Insoluble protein aggregates from mitochondrial fractions of mouse brown adipose tissue (1 to 298 of 6273)

Mitochondrial fractions from the brown adipose tissue of control mice were split into soluble material and insoluble aggregates. This is the insoluble part. The design is meant to reveal proteins that aggregate when LETMD1, an inner-membrane protein needed for normal cristae and heat production in brown adipocytes, is missing.

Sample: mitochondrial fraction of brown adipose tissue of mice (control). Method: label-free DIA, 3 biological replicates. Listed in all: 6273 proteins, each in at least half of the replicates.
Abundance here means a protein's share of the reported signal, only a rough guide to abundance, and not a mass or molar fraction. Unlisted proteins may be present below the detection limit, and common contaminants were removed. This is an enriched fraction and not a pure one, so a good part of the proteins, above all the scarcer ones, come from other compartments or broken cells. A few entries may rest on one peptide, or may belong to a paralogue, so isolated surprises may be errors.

gene	abundance (%)
Dlat	2.6
Hadhb	1.8
Pdhb	1.4
Sdhb	1.3
Pdha1	1.2
Cox5b	1.1
Cox6c	0.99
Ndufs1	0.93
Cox4i1	0.93
Gpd2	0.92
Slc25a5	0.88
Cox6b1	0.86
Aco2	0.82
Ndufa4	0.81
Samm50	0.78
Ndufa13	0.75
Acsl1	0.75
Immt	0.75
Ndufv2	0.74
Slc25a4	0.69
Acadvl	0.66
Ndufs3	0.66
Uqcrc2	0.65
Phb1	0.65
Uqcrc1	0.65
Ndufb10	0.6
Hspa9	0.6
Etfa	0.6
Ndufs8	0.58
Ogdh	0.58
Hadha	0.55
Ndufa10	0.53
Acaa2	0.5
Vdac2	0.5
Sdha	0.48
Cpt1b	0.48
Ndufb5	0.47
Ndufs7	0.46
Apoo	0.45
Slc25a1	0.43
Uqcrfs1	0.43
Ndufs2	0.42
Acadm	0.42
Mdh2	0.42
Ucp1	0.41
Ndufb7	0.41
Hadh	0.41
Ndufb11	0.4
Hspa8	0.39
Vdac3	0.39
Gal3st4	0.39
Mtco2	0.38
Ehd2	0.38
Suclg1	0.38
Pccb	0.38
Letm1	0.37
Cs	0.36
Mpc2	0.35
Aifm1	0.35
Atp5f1b	0.35
Atp5mf	0.34
Acaca	0.34
Dlst	0.33
Chchd3	0.33
Acat1	0.32
Atp5f1a	0.32
Acadl	0.32
Idh3a	0.32
Ces1c	0.32
Aldh2	0.31
Hbb-bs	0.31
Prdx3	0.31
Phb2	0.3
Eci1	0.3
Ndufa6	0.3
Ndufa2	0.3
Vim	0.29
Ndufv1	0.29
Ahnak	0.29
Pcx	0.29
Ndufb9	0.28
Uqcrb	0.28
Ndufc2	0.27
Echs1	0.26
Slc25a20	0.26
Ndufa7	0.26
Slc4a1	0.25
Etfdh	0.25
Cyc1	0.25
Atp5po	0.25
Ndufa12	0.24
Cox5a	0.24
Prxl2a	0.23
Acsl6	0.23
mt-Nd3	0.23
Eef1a1	0.23
Mtx2	0.23
Hspa5	0.22
Ndufb6	0.22
Cd36	0.22
Dld	0.22
Uqcr10	0.21
Vdac1	0.21
Etfb	0.21
Myo1c	0.21
Cpt2	0.21
Aldh6a1	0.21
Ndufb8	0.2
Hspd1	0.2
Plin1	0.2
Ndufa8	0.19
Sucla2	0.18
Ndufb4	0.18
Ndufb3	0.18
Anxa6	0.17
Alb	0.17
Gpx4	0.16
Fh	0.16
Ces1d	0.16
Bckdhb	0.16
Cltc	0.16
Ndufb1	0.16
Ndufa5	0.16
Prdx5	0.16
Actb	0.16
Cox6a1	0.16
Lamtor1	0.15
Coq8a	0.15
Tubb4b	0.15
Mccc2	0.15
Hk2	0.15
Aoc3	0.15
Cdan1	0.15
Acly	0.15
Ndufab1	0.14
Gpd1	0.14
Cyb5b	0.14
Rps18	0.14
Lonp1	0.14
Mtch2	0.14
Upf2	0.14
Dhrs7b	0.14
Spta1	0.13
Rplp0	0.13
Idh3g	0.13
Decr1	0.13
Ndufs6	0.13
Acad12	0.13
Slc25a11	0.13
Mccc1	0.12
Sptbn1	0.12
Dnaja3	0.12
Uqcrq	0.12
Pdhx	0.12
Serpinh1	0.12
Rpl27a	0.12
Rmdn3	0.12
Slc25a3	0.12
Vwa8	0.12
Idh3b	0.12
Vcp	0.11
Pdk4	0.11
Atp2a1	0.11
Sptan1	0.11
Mrpl12	0.11
Ndufs5	0.11
Calm1/Calm2/Calm3	0.11
Trap1	0.11
Tufm	0.11
Ndufa1	0.11
Cycs	0.11
Ddx3x	0.11
Timm50	0.11
Rpl7	0.11
Sod2	0.1
Dnajc11	0.1
Abcd3	0.1
Ehd1	0.1
Apool	0.1
Dbt	0.099
Slc1a5	0.098
Mt-Cyb	0.098
Rab7a	0.098
Lrpprc	0.097
Idh2	0.096
Eef1g	0.096
Ndufa11	0.094
Anxa2	0.094
Tuba1a	0.093
Mgst1	0.093
Atad3a	0.093
Pkm	0.093
Opa1	0.093
Asb6	0.093
Ndufs4	0.092
Cavin1	0.092
Dcn	0.092
Ank1	0.091
Acad9	0.091
Kxd1	0.09
Acads	0.089
Atp5me	0.088
Rpl4	0.087
Por	0.085
Abhd5	0.085
Timm44	0.084
Rdx	0.084
Acot11	0.084
Atp1a2	0.084
Ndufa9	0.082
Tkt	0.082
Ddost	0.081
Mpz	0.081
Mavs	0.081
Gapdh	0.081
Hspe1	0.081
Crat	0.08
Rpn1	0.079
Rpl24	0.079
Atp5pd	0.078
Dpep1	0.077
Hsd17b12	0.076
Ly6c1	0.076
Lrrc59	0.076
Hibch	0.074
Atp5pb	0.073
Prdx1	0.073
Lipe	0.072
Eno1	0.072
Mrpl39	0.071
Sptb	0.071
Rpl31	0.07
Rpl12	0.07
Mtarc2	0.07
Rmnd1	0.07
Mtx1	0.069
Bckdha	0.069
Cat	0.069
Mtfp1	0.069
Rpl23a	0.068
Vapa	0.068
Atp5mg	0.067
Letmd1	0.066
Atp5f1d	0.066
Slc25a35	0.066
Tomm22	0.065
Atp6v1b2	0.065
Cav1	0.065
Sfxn1	0.064
Dglucy	0.064
Hsd17b10	0.063
Maoa	0.063
Plin4	0.063
Stoml2	0.062
Hsd17b4	0.062
Hsd11b1	0.062
Rps6	0.061
Mpp1	0.061
Ctsb	0.06
Myh9	0.06
Ca4	0.06
Pdia3	0.059
Ech1	0.059
Pdia6	0.059
Ndufv3	0.059
Mmut	0.058
Hsd17b8	0.058
Gpx1	0.058
Rps14	0.058
Rpsa	0.058
Hba	0.058
Clybl	0.058
Atp5f1c	0.057
Nipsnap1	0.057
Rps28	0.057
Tuba4a	0.057
Acacb	0.056
Coq6	0.056
Mrps23	0.056
Sdhc	0.056
Ppia	0.056
Glud1	0.055
Anxa5	0.055
Mgll	0.055
Ptges2	0.055
Mrpl11	0.055
Pcca	0.054
Klhdc7a	0.054
Mrps34	0.054
Des	0.054
Rpl14	0.054
Ecsit	0.053
Timm29	0.053
Afg3l2	0.053
Pabpc1	0.053
Maob	0.053
Znf692	0.052
Cox7a1	0.051

Subunits of respiratory complexes I and IV, the pyruvate dehydrogenase complex (Dlat, Pdha1, Pdhb) and membrane structural proteins such as Mic60, Mic26, prohibitin and the outer-membrane SAMM50 rank high, as expected for a pellet rich in membranes and large complexes. UCP1 is also prominent. In control tissue this pellet probably reflects normal membrane-bound material, not disease aggregates.